Whole-cell proteome of Mycoplasma hyopneumoniae strain 232 in broth culture (1 to 225 of 451)

Mycoplasma hyopneumoniae is a wall-less bacterium with a very small genome that colonises the ciliated airway of pigs and causes enzootic pneumonia. It is among the slowest-growing mycoplasmas. Strain 232 was grown in suspension in Hayflick medium supplemented with pyruvate instead of glucose, and the washed cells were lysed in either urea or SDS buffer and digested with trypsin for shotgun proteomics.

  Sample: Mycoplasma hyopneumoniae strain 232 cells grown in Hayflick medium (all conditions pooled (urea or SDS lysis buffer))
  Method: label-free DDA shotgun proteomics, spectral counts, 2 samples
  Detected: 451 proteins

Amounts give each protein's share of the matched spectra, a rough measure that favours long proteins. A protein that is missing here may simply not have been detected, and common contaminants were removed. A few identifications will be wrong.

| rank | gene | accession | protein name | abundance (%) |
| --- | --- | --- | --- | --- |
| 1 | Q71A34 | Q71A34 | p216 surface protein | 2.7 |
| 2 | Q9KGY0 | Q9KGY0 | p110 membrane protein | 1.8 |
| 3 | Q49542 | Q49542 | p97 | 1.7 |
| 4 | FEF30_02800 | A0ABD4SWW5 | DUF1410 domain-containing protein | 1.5 |
| 5 | FEF30_01515 | A0ABD4SWT9 | PDxFFG protein | 1.5 |
| 6 | FEF30_00260 | A0ABD4SVP0 | Oxidoreductase | 1.2 |
| 7 | dnaK | A0ABD4SVG1 | Chaperone protein DnaK | 1.2 |
| 8 | FEF30_00255 | A0ABD4SWC2 | PB1 domain-containing protein | 1.1 |
| 9 | tuf | A0ABD4SX39 | Elongation factor Tu | 1.1 |
| 10 | rpoB | A0ABD4SVI7 | DNA-directed RNA polymerase subunit beta | 1.1 |
| 11 | rpoC | A0A223M8W3 | DNA-directed RNA polymerase subunit beta' | 1 |
| 12 | fusA | A0ABD4SV24 | Elongation factor G | 1 |
| 13 | P102 | O50187 | p102 | 0.99 |
| 14 | FEF30_02810 | A0ABD4SXB7 | DUF1410 domain-containing protein | 0.95 |
| 15 | O30704 | O30704 | Surface lipoprotein | 0.89 |
| 16 | pdhB | Q8KQQ8 | Pyruvate dehydrogenase E1 component subunit beta | 0.89 |
| 17 | FEF30_02435 | A0ABD4SWU6 | P97/LppS family protein | 0.88 |
| 18 | pdhA | Q8KQQ9 | Pyruvate dehydrogenase E1 component subunit alpha | 0.84 |
| 19 | CIB43_00052 | A0A223M8T7 | Uncharacterized protein | 0.79 |
| 20 | FEF30_02840 | A0ABD4SYJ7 | ABC transporter permease | 0.75 |
| 21 | pdhD | Q93T72 | Dihydrolipoyl dehydrogenase | 0.74 |
| 22 | tig | A0ABD4SX69 | Trigger factor | 0.73 |
| 23 | lon | A0ABD4SWC8 | Lon protease | 0.71 |
| 24 | FEF30_02430 | A0ABD4SVZ2 | Lppt protein | 0.69 |
| 25 | FEF30_03200 | A0ABD4SXM6 | SGNH/GDSL hydrolase family protein | 0.68 |
| 26 | FEF30_02455 | A0ABD4SX71 | Phosphotriesterase | 0.68 |
| 27 | FEF30_02670 | A0ABD4SWI4 | DNA 3'-5' helicase | 0.68 |
| 28 | tkt | A0A223MB15 | transketolase | 0.65 |
| 29 | nox | A0A223M9R7 | NADH oxidase | 0.65 |
| 30 | PTSI | Q9RGC5 | Phosphoenolpyruvate-protein phosphotransferase | 0.61 |
| 31 | CIB43_00670 | A0A223MAH0 | Lipoprotein | 0.6 |
| 32 | FEF30_00040 | A0ABD4SV41 | DUF31 domain-containing protein | 0.59 |
| 33 | pepF1 | A0A223MBI7 | Oligopeptidase F | 0.59 |
| 34 | gap | A0A223M9C1 | Glyceraldehyde-3-phosphate dehydrogenase | 0.59 |
| 35 | FEF30_02330 | A0ABD4SYE9 | Membrane protein P80 | 0.56 |
| 36 | eno | A0ABD4SW08 | Enolase | 0.55 |
| 37 | nrdE1 | A0A223M9Y3 | Ribonucleoside-diphosphate reductase | 0.55 |
| 38 | FEF30_00380 | A0ABD4SXR3 | Ribonuclease J | 0.55 |
| 39 | secA | A0ABD4SX22 | Protein translocase subunit SecA | 0.54 |
| 40 | ftsH | A0A223MA22 | ATP-dependent zinc metalloprotease FtsH | 0.54 |
| 41 | CIB43_00671 | A0A223MAG1 | Lipoprotein | 0.54 |
| 42 | FEF30_02985 | A0ABD4SWP4 | ATP F0F1 synthase subunit alpha | 0.53 |
| 43 | FEF30_02460 | A0ABD4SXA1 | Mycoplasma lipoprotein C-terminal domain-containing protein | 0.53 |
| 44 | FEF30_00320 | A0ABD4SWU2 | ATPase dynein-related AAA domain-containing protein | 0.52 |
| 45 | O87582 | O87582 | Outer membrane protein | 0.51 |
| 46 | FEF30_02335 | A0ABD4SXM9 | P60-like lipoprotein | 0.5 |
| 47 | FEF30_00085 | A0ABD4SUQ0 | Bifunctional metallophosphatase/5'-nucleotidase | 0.5 |
| 48 | atpD_3 | A0A223MAW7 | ATP synthase subunit beta | 0.49 |
| 49 | nusA | A0ABD4SWJ0 | Transcription termination/antitermination protein NusA | 0.48 |
| 50 | FEF30_01060 | A0ABD4SVM8 | M42 family metallopeptidase | 0.47 |
| 51 | pheT | A0ABD4SWJ7 | Phenylalanine--tRNA ligase beta subunit | 0.47 |
| 52 | FEF30_01520 | A0ABD4SWW8 | Solute-binding protein family 5 domain-containing protein | 0.47 |
| 53 | ackA | Q93T71 | Acetate kinase | 0.46 |
| 54 | FEF30_01110 | A0ABD4SV86 | DUF31 domain-containing protein | 0.46 |
| 55 | FEF30_02910 | A0ABD4SWN2 | Probable cytosol aminopeptidase | 0.45 |
| 56 | p46 | Q6RJT6 | 46 kDa surface antigen | 0.45 |
| 57 | FEF30_03130 | A0ABD4SXJ9 | Phosphate acetyltransferase | 0.45 |
| 58 | ileS | A0ABD4SV06 | Isoleucine--tRNA ligase | 0.45 |
| 59 | alaS | A0ABD4SVF4 | Alanine--tRNA ligase | 0.44 |
| 60 | FEF30_00900 | A0ABD4SX35 | P102/LppT family protein | 0.42 |
| 61 | ldh | P0C0J4 | L-lactate dehydrogenase | 0.41 |
| 62 | rpsD | A0A223M8Q6 | Small ribosomal subunit protein uS4 | 0.41 |
| 63 | FEF30_02990 | A0ABD4SYH1 | ICEF-II | 0.4 |
| 64 | smc | A0ABD4SWM8 | Chromosome partition protein Smc | 0.4 |
| 65 | CIB43_00590 | A0A223MA96 | Uncharacterized protein | 0.4 |
| 66 | FEF30_01560 | A0ABD4SVK5 | methylmalonate-semialdehyde dehydrogenase (CoA acylating) | 0.4 |
| 67 | atpD | A0ABD4SWG3 | ATP synthase subunit beta | 0.4 |
| 68 | pyk | A0ABD4SV70 | Pyruvate kinase | 0.4 |
| 69 | pdhC | Q93T73 | Dihydrolipoamide acetyltransferase PdhC | 0.4 |
| 70 | gyrA_2 | A0A223MBJ8 | DNA topoisomerase (ATP-hydrolyzing) | 0.39 |
| 71 | FEF30_01795 | A0ABD4SVP5 | P97-like protein | 0.39 |
| 72 | asnS | A0ABD4SX95 | Asparagine--tRNA ligase | 0.38 |
| 73 | trxB | A0A223M9P5 | FAD-dependent oxidoreductase | 0.37 |
| 74 | FEF30_03530 | A0ABD4SXS6 | Pullulanase | 0.37 |
| 75 | grpE | A0ABD4SXW6 | Protein GrpE | 0.36 |
| 76 | proS | A0ABD4SY51 | Proline--tRNA ligase | 0.36 |
| 77 | rbsB | A0A223MA45 | Ribose import binding protein RbsB | 0.36 |
| 78 | CIB43_00539 | A0A223MA86 | Uncharacterized protein | 0.35 |
| 79 | FEF30_03035 | A0ABD4SXK0 | Uncharacterized protein | 0.34 |
| 80 | FEF30_03625 | A0ABD4SXC0 | BMP family ABC transporter substrate-binding protein | 0.34 |
| 81 | CIB43_00785 | A0A223MAT9 | DUF1410 domain-containing protein | 0.33 |
| 82 | ffh | A0ABD4SWZ8 | Signal recognition particle protein | 0.33 |
| 83 | ligA | A0ABD4SY42 | DNA ligase | 0.32 |
| 84 | deoD | A0A223M9I7 | Uridine phosphorylase | 0.31 |
| 85 | trxA | A0A223MAV4 | Thioredoxin | 0.31 |
| 86 | glpO | A0ABD4SXA8 | Type 2 glycerol-3-phosphate oxidase | 0.31 |
| 87 | FEF30_00435 | A0ABD4SVR9 | ATP-binding cassette domain-containing protein | 0.31 |
| 88 | lysS | A0A223MA13 | Lysine--tRNA ligase | 0.31 |
| 89 | FEF30_00660 | A0ABD4SVV8 | DUF4011 domain-containing protein | 0.31 |
| 90 | uvrA | A0A223M9J7 | UvrABC system protein A | 0.31 |
| 91 | rpsB | A0ABD4SXR9 | Small ribosomal subunit protein uS2 | 0.31 |
| 92 | infB | A0ABD4SYF7 | Translation initiation factor IF-2 | 0.31 |
| 93 | fba | A0ABD4SXH9 | Class II fructose-1,6-bisphosphate aldolase | 0.31 |
| 94 | deoB | A0A223M9W8 | Phosphopentomutase | 0.3 |
| 95 | FEF30_00950 | A0ABD4SV58 | DNA topoisomerase (ATP-hydrolyzing) | 0.3 |
| 96 | pgk | A0A223MBE4 | Phosphoglycerate kinase | 0.3 |
| 97 | ybiT | A0A223M9X4 | ATP-binding cassette domain-containing protein | 0.3 |
| 98 | leuS | A0ABD4SWA7 | Leucine--tRNA ligase | 0.3 |
| 99 | prfA | A0ABD4SW61 | Peptide chain release factor 1 | 0.29 |
| 100 | FEF30_00855 | A0ABD4SVY7 | Ribonuclease J | 0.29 |
| 101 | tsaD | A0ABD4SW56 | tRNA N6-adenosine threonylcarbamoyltransferase | 0.29 |
| 102 | rpsC | A0ABD4SWU1 | Small ribosomal subunit protein uS3 | 0.29 |
| 103 | FEF30_01630 | A0ABD4SXW9 | Protein translocase subunit SecF | 0.29 |
| 104 | oppF_2 | A0A223MB25 | Oligopeptide transport ATP-binding protein OppF | 0.28 |
| 105 | apt | A0A223M9R1 | Adenine phosphoribosyltransferase | 0.28 |
| 106 | FEF30_00345 | A0ABD4SVS1 | DNA polymerase III subunit beta | 0.27 |
| 107 | dnaX | A0A223MA30 | DNA polymerase III subunit gamma/tau | 0.27 |
| 108 | FEF30_02165 | A0ABD4SXG2 | Lipoprotein | 0.27 |
| 109 | FEF30_02485 | A0ABD4SXQ1 | ABC transporter ATP-binding protein | 0.27 |
| 110 | CIB43_00356 | A0A223M9V0 | Uncharacterized protein | 0.26 |
| 111 | FEF30_03110 | A0ABD4SXL5 | Lipoprotein | 0.26 |
| 112 | rpsF | A0A223MAB9 | Small ribosomal subunit protein bS6 | 0.26 |
| 113 | rpoA | A0ABD4SW88 | DNA-directed RNA polymerase subunit alpha | 0.26 |
| 114 | nusG | A0ABD4SW83 | Transcription termination/antitermination protein NusG | 0.26 |
| 115 | FEF30_00760 | A0ABD4SXV4 | Thymidine phosphorylase | 0.26 |
| 116 | FEF30_00240 | A0ABD4SUW3 | Aminopeptidase P family protein | 0.26 |
| 117 | FEF30_03060 | A0ABD4SWQ9 | Mannose-6-phosphate isomerase | 0.26 |
| 118 | rplB | A0A223MA39 | Large ribosomal subunit protein uL2 | 0.25 |
| 119 | tsf | A0A223M9A7 | Elongation factor Ts | 0.25 |
| 120 | nrdF | A0ABD4SX77 | ribonucleoside-diphosphate reductase | 0.25 |
| 121 | rplV | A0A223M9Z4 | Large ribosomal subunit protein uL22 | 0.25 |
| 122 | FEF30_03015 | A0ABD4SYA2 | Cof-type HAD-IIB family hydrolase | 0.25 |
| 123 | sigA | A0A223M9C0 | RNA polymerase sigma factor SigA | 0.25 |
| 124 | rplA | A0A223MAT5 | Large ribosomal subunit protein uL1 | 0.24 |
| 125 | atpA | A0ABD4SUZ2 | ATP synthase subunit alpha | 0.24 |
| 126 | FEF30_00905 | A0ABD4SWX6 | AAA family ATPase | 0.24 |
| 127 | tpiA | P0C0J5 | Triosephosphate isomerase | 0.24 |
| 128 | FEF30_02350 | A0ABD4SVZ0 | DUF31 domain-containing protein | 0.24 |
| 129 | yidC | A0ABD4SWP1 | Membrane protein insertase YidC | 0.24 |
| 130 | rpsE | A0A223M9Y2 | Small ribosomal subunit protein uS5 | 0.23 |
| 131 | CIB43_00293 | A0A223M9K9 | Uncharacterized protein | 0.23 |
| 132 | FEF30_01860 | A0ABD4SW40 | CTP synthase (glutamine hydrolyzing) | 0.23 |
| 133 | CIB43_00554 | A0A223MA90 | Transcriptional regulator | 0.23 |
| 134 | parE | A0A223M979 | DNA topoisomerase (ATP-hydrolyzing) | 0.23 |
| 135 | asnS_2 | A0A223MAZ7 | Asparagine--tRNA ligase | 0.23 |
| 136 | CIB43_00917 | A0A223MB69 | Uncharacterized protein | 0.23 |
| 137 | hpt | A0A223MAE5 | Hypoxanthine phosphoribosyltransferase | 0.22 |
| 138 | CIB43_00754 | A0A223MAQ4 | Lipoprotein | 0.22 |
| 139 | rplD | A0A223M9V6 | Large ribosomal subunit protein uL4 | 0.22 |
| 140 | oppF_1 | A0A223MA36 | Oligopeptide transport ATP-binding protein OppF | 0.22 |
| 141 | metG | A0A223MB24 | Methionine--tRNA ligase | 0.22 |
| 142 | aspS | A0A223MA10 | Aspartate--tRNA ligase | 0.22 |
| 143 | glpK | A0ABD4SX97 | Glycerol kinase | 0.22 |
| 144 | deoC1 | A0A223MBF8 | Deoxyribose-phosphate aldolase | 0.21 |
| 145 | rplM | A0ABD4SW96 | Large ribosomal subunit protein uL13 | 0.21 |
| 146 | rplC | A0ABD4SX49 | Large ribosomal subunit protein uL3 | 0.21 |
| 147 | ulaD | A0A223MAR9 | 3-keto-L-gulonate-6-phosphate decarboxylase UlaD | 0.21 |
| 148 | azoR | A0ABD4SXP8 | FMN dependent NADH:quinone oxidoreductase | 0.21 |
| 149 | FEF30_02625 | A0ABD4SY60 | nicotinate phosphoribosyltransferase | 0.21 |
| 150 | CIB43_00026 | A0A223M8T0 | Dihydrolipoyl dehydrogenase | 0.21 |
| 151 | FEF30_01705 | A0ABD4SXF0 | lipoate--protein ligase | 0.21 |
| 152 | FEF30_00365 | A0ABD4SWA5 | Bifunctional oligoribonuclease/PAP phosphatase NrnA | 0.21 |
| 153 | pfkA | A0ABD4SWK0 | ATP-dependent 6-phosphofructokinase | 0.21 |
| 154 | gatB | A0ABD4SWX1 | Aspartyl/glutamyl-tRNA(Asn/Gln) amidotransferase subunit B | 0.21 |
| 155 | rpsG | A0A223M9E0 | Small ribosomal subunit protein uS7 | 0.2 |
| 156 | frr | A0A223MB84 | Ribosome-recycling factor | 0.2 |
| 157 | CIB43_00657 | A0A223MAI6 | HIT domain-containing protein | 0.2 |
| 158 | lip | Q8RKV0 | 2-succinyl-6-hydroxy-2, 4-cyclohexadiene-1-carboxylate synthase | 0.2 |
| 159 | mnmE | A0A223M9Y4 | tRNA modification GTPase MnmE | 0.2 |
| 160 | nadD | A0ABD4SW80 | Probable nicotinate-nucleotide adenylyltransferase | 0.2 |
| 161 | thrS | A0A223M947 | Threonine--tRNA ligase | 0.2 |
| 162 | tpx | A0A223M9N9 | Peroxiredoxin | 0.19 |
| 163 | rnc | A0A223MAM7 | Ribonuclease 3 | 0.19 |
| 164 | FEF30_03095 | A0ABD4SWB8 | ABC transporter ATP-binding protein | 0.19 |
| 165 | adk | A0A223M9U8 | Adenylate kinase | 0.19 |
| 166 | upp | A0A223MB20 | Uracil phosphoribosyltransferase | 0.19 |
| 167 | gltX | A0ABD4SW31 | Glutamate--tRNA ligase | 0.19 |
| 168 | CIB43_00102 | A0A223M969 | DUF31 domain-containing protein | 0.19 |
| 169 | FEF30_00495 | A0ABD4SUY1 | DNA topoisomerase (ATP-hydrolyzing) | 0.19 |
| 170 | CIB43_00730 | A0A223MAX9 | DNA methylase N-4/N-6 domain-containing protein | 0.19 |
| 171 | gpmI | A0A223M8S3 | 2,3-bisphosphoglycerate-independent phosphoglycerate mutase | 0.18 |
| 172 | rpsH | A0A223MA51 | Small ribosomal subunit protein uS8 | 0.18 |
| 173 | FEF30_01755 | A0ABD4SX05 | ATP-binding cassette domain-containing protein | 0.18 |
| 174 | CIB43_00355 | A0A223M9X2 | Uncharacterized protein | 0.18 |
| 175 | FEF30_00470 | A0ABD4SXX2 | Asp-tRNA(Asn)/Glu-tRNA(Gln) amidotransferase GatCAB subunit A | 0.18 |
| 176 | ptsH | A0A223M8U6 | HPr family phosphocarrier protein | 0.18 |
| 177 | ppa | A0A223M8X3 | Inorganic pyrophosphatase | 0.18 |
| 178 | argS | A0ABD4SWW0 | Arginine--tRNA ligase | 0.18 |
| 179 | FEF30_02345 | A0ABD4SY35 | DUF31 domain-containing protein | 0.18 |
| 180 | oppD_1 | A0A223MA28 | Oligopeptide transport ATP-binding protein OppD | 0.18 |
| 181 | ftsY | A0A223M9G8 | Signal recognition particle receptor FtsY | 0.18 |
| 182 | FEF30_02765 | A0ABD4SXT1 | L-ribulose-5-phosphate 4-epimerase | 0.17 |
| 183 | FEF30_01325 | A0ABD4SX37 | 50S ribosomal protein L6 | 0.17 |
| 184 | FEF30_00215 | A0ABD4SXK6 | ribose-phosphate diphosphokinase | 0.17 |
| 185 | FEF30_03280 | A0ABD4SX76 | Leucine-rich repeat domain-containing protein | 0.17 |
| 186 | rplE | A0A223M9V7 | Large ribosomal subunit protein uL5 | 0.17 |
| 187 | CIB43_00835 | A0A223MAY4 | ATP synthase gamma chain | 0.17 |
| 188 | CIB43_00734 | A0A223MAN6 | Transmembrane protein | 0.17 |
| 189 | FEF30_01080 | A0ABD4SX59 | Alpha/beta hydrolase | 0.17 |
| 190 | FEF30_02015 | A0ABD4SWM9 | lipoate--protein ligase | 0.17 |
| 191 | hrcA | A0ABD4SXN0 | Heat-inducible transcription repressor HrcA | 0.17 |
| 192 | rpiB | A0A223M8Q5 | Ribose-5-phosphate isomerase B | 0.17 |
| 193 | iolD | A0ABD4SWC3 | 3D-(3,5/4)-trihydroxycyclohexane-1,2-dione acylhydrolase (Decyclizing) | 0.17 |
| 194 | nrdI | A0ABD4SXC8 | Protein NrdI | 0.17 |
| 195 | FEF30_00630 | A0ABD4SWT8 | glycine--tRNA ligase | 0.17 |
| 196 | hisS | A0ABD4SVL8 | Histidine--tRNA ligase | 0.17 |
| 197 | FEF30_01750 | A0ABD4SWX9 | Energy-coupling factor transporter ATPase | 0.16 |
| 198 | CIB43_00681 | A0A223MAH2 | Uncharacterized protein | 0.16 |
| 199 | FEF30_02760 | A0ABD4SYI9 | HAD family hydrolase | 0.16 |
| 200 | FEF30_01470 | A0ABD4SXB4 | Cof-type HAD-IIB family hydrolase | 0.16 |
| 201 | CIB43_00745 | A0A223MAQ0 | Uncharacterized protein | 0.16 |
| 202 | rnr | A0ABD4SUX6 | Ribonuclease R | 0.16 |
| 203 | FEF30_03630 | A0ABD4SWK5 | ABC transporter ATP-binding protein | 0.16 |
| 204 | greA | A0ABD4SW87 | Transcription elongation factor GreA | 0.16 |
| 205 | rpsI | A0A223M908 | Small ribosomal subunit protein uS9 | 0.16 |
| 206 | pyrH | A0A223MB33 | Uridylate kinase | 0.16 |
| 207 | valS | A0ABD4SXL8 | Valine--tRNA ligase | 0.16 |
| 208 | gmk | A0ABD4SVA3 | Guanylate kinase | 0.16 |
| 209 | FEF30_02050 | A0ABD4SY70 | DEAD/DEAH box helicase | 0.16 |
| 210 | ulaB | A0A223MAI4 | Ascorbate-specific PTS system EIIB component | 0.16 |
| 211 | tmcAL | A0A223MA46 | tRNA(Met) cytidine acetate ligase | 0.16 |
| 212 | hslO | A0A223M9R9 | 33 kDa chaperonin | 0.16 |
| 213 | idhA | A0A223M9Z8 | Inositol 2-dehydrogenase | 0.16 |
| 214 | CIB43_00291 | A0A223M9F8 | Lipoprotein | 0.15 |
| 215 | mraZ | A0A223MAN8 | Transcriptional regulator MraZ | 0.15 |
| 216 | dnaJ | A0ABD4SXU5 | Chaperone protein DnaJ | 0.15 |
| 217 | FEF30_02830 | A0ABD4SYE8 | Methionine adenosyltransferase | 0.15 |
| 218 | rplW | A0A223M9W5 | Large ribosomal subunit protein uL23 | 0.15 |
| 219 | FEF30_02410 | A0ABD4SXN8 | TNase-like domain-containing protein | 0.15 |
| 220 | CIB43_00932 | A0A223MBB2 | Uncharacterized protein | 0.15 |
| 221 | efp | A0ABD4SXE8 | Elongation factor P | 0.14 |
| 222 | rpsQ | A0A223M9V9 | Small ribosomal subunit protein uS17 | 0.14 |
| 223 | FEF30_01930 | A0ABD4SWI2 | Single-stranded DNA-binding protein | 0.14 |
| 224 | FEF30_02450 | A0ABD4SVY9 | Ascorbate-specific PTS system EIIC component | 0.14 |
| 225 | FEF30_02940 | A0ABD4SY92 | ABC transporter permease | 0.14 |

Large surface proteins of the P97/P102 adhesin families, including p216, p110, p97 and p102, lead the list alongside several lipoproteins, reflecting the adhesive surface this pathogen uses to bind ciliated airway cells. The chaperone DnaK, elongation factors Tu and G, RNA polymerase subunits and the pyruvate dehydrogenase complex also rank high. Ranking is by spectral counts, which favour long proteins such as the RNA polymerase beta subunits and under-represent small ones like ribosomal proteins.